## TUBB9 (Tubulin beta-9 chain) in Arabidopsis thaliana [P29517]

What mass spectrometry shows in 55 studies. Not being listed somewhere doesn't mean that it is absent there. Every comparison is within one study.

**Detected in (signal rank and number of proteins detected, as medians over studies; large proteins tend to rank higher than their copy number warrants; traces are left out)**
  seed	#200 of 7800 (1 study)
  mature pollen	#210 of 3700 (1 study)
  cell suspension culture	#320 of 4800 (1 study)
  root	#370 of 4800 (7 studies, 86 to 780)
  seedling (Arabidopsis thaliana with Actinacidiphila cocklensis)	#280 of 2400 (1 study)
  seedling (Arabidopsis thaliana with Actinacidiphila bryophytorum)	#310 of 2400 (1 study)
  shoot	#510 of 4100 (6 studies, 72 to 1500)
  cultured cells	#660 of 3500 (3 studies, 300 to 1100)
  rosette	#620 of 2500 (5 studies, 210 to 960)
  seedling	#830 of 3900 (16 studies, middle half 560 to 1400)
  leaf	#780 of 2800 (10 studies, middle half 490 to 1500)
  whole plant	#1100 of 4800 (4 studies, 330 to 3900)
  leaf epidermis	#1500 of 3700 (1 study)
  embryo	#1300 of 1900 (1 study)
  leaf epidermis (Arabidopsis thaliana with Fusarium graminearum)	#2400 of 3600 (1 study)

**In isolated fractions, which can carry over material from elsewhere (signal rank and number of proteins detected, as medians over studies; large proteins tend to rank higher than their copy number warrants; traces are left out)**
  cultured cells, clathrin-coated vesicles	#150 of 3400 (1 study)
  hypocotyl, membranes	#150 of 910 (1 study)
  root, plasma membrane	#580 of 4800 (1 study)
  inflorescence, nuclei-enriched extract	#710 of 3200 (1 study)

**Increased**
  rosette leaves of hydroponically grown Arabidopsis thaliana Col-0 plants | simultaneous copper and iron deficiency vs control | 1.5× (n=4)
  seeds of Arabidopsis thaliana accession Col-0 | imbibed (48 h) vs freshly harvested seeds, polysomal fraction | 4.6× (n=3)
  6-day-old Arabidopsis thaliana Col-0 seedlings | lincomycin vs untreated, in Col-0 | 1.5× (n=3)

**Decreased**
  seeds of Arabidopsis thaliana accession Cvi-0 vs seeds of Arabidopsis thaliana accession Col-0 | Cvi-0 vs Col-0, imbibed seeds, polysomal fraction | 5.3× (n=3)
  whole seedlings of Arabidopsis thaliana Col-0 grown 3 days in the dark | 24 h white light vs 0 h (etiolated) | 1.9× (n=3)
  whole seedlings of Arabidopsis thaliana Col-0 grown 3 days in the dark | 48 h white light vs 0 h (etiolated) | 2× (n=3)
  whole seedlings of Arabidopsis thaliana Col-0 grown 3 days in the dark | 72 h white light vs 0 h (etiolated) | 1.6× (n=3)